## CFAP58 – Cilia- and flagella-associated protein 58, Homo sapiens

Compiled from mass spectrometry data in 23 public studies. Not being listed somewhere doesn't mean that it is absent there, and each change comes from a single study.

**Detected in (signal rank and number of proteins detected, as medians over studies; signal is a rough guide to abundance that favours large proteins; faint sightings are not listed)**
• iPSC-derived neural stem cells (Homo sapiens with Zika virus); no. 340 of 1500 (1 study)
• bronchoalveolar lavage fluid; no. 760 of 4600 (1 study)
• small airway; no. 760 of 2600 (1 study)
• sperm; no. 880 of 3300 (8 studies, middle half 640 to 1100)
• nasal epithelium ALI culture; no. 1100 of 4300 (1 study)
• nasal epithelium ALI culture (Homo sapiens with Severe acute respiratory syndrome coronavirus 2); no. 1200 of 4300 (1 study)
• iPSC-derived neural stem cells; no. 750 of 1500 (1 study)
• iPSC-derived neural stem cells (Homo sapiens with Dengue virus); no. 760 of 1500 (1 study)
• honeycomb cyst airway; no. 1300 of 3500 (1 study)
• iPSC-derived cardiac cells; no. 4400 of 6800 (1 study)
• SH-SY5Y cells; no. 4300 of 6500 (2 studies, 2200 to 6400)
• HEK293T cells; no. 4700 of 7600 (1 study)
• KYSE-270 cells; no. 5400 of 8300 (1 study)

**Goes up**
• day 60 vs day 5 of maturation, wild type, in human iPSC-derived cardiomyocytes: quantified only in WT day 60 flat (n=3)
• day 60 vs day 5 of maturation, cTnC D65A mutant, in human iPSC-derived cardiomyocytes: quantified only in D65A day 60 flat (n=3)
• CTCF degradation by IAA (24 h) vs untreated, in human SEM B-cell acute lymphoblastic leukemia cells carrying an auxin-inducible degron on CTCF: 1.4x (n=3)
• CTCF degradation by IAA (48 h) vs untreated, in human SEM B-cell acute lymphoblastic leukemia cells carrying an auxin-inducible degron on CTCF: 1.3x (n=3)
• temozolomide for 6 days vs untreated, in human U251 glioblastoma cells under continuous temozolomide treatment: 3.3x (n=5)
• temozolomide for 10 days vs untreated, in human U251 glioblastoma cells under continuous temozolomide treatment: 2.8x (n=5)

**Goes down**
• hypospermatogenesis vs obstructive azoospermia with normal spermatogenesis, in formalin-fixed paraffin-embedded testis biopsies from men with azoospermia: 3x (n=9)
• Sertoli cell only syndrome vs obstructive azoospermia with normal spermatogenesis, in formalin-fixed paraffin-embedded testis biopsies from men with azoospermia: 4x (n=9)
• MVA infection (12 h) vs mock-infected (12 h), in PMA-differentiated human THP-1 macrophages: 1.6x (n=2)
• MVA infection with cytosine arabinoside (12 h) vs mock-infected (12 h), in PMA-differentiated human THP-1 macrophages: 1.5x (n=2)

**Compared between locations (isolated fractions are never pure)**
• FOXJ1-positive vs FOXJ1-negative epithelium, in laser-microdissected epithelial cells from human fallopian tube lesions and high-grade serous carcinoma: 3.1x higher (n=25)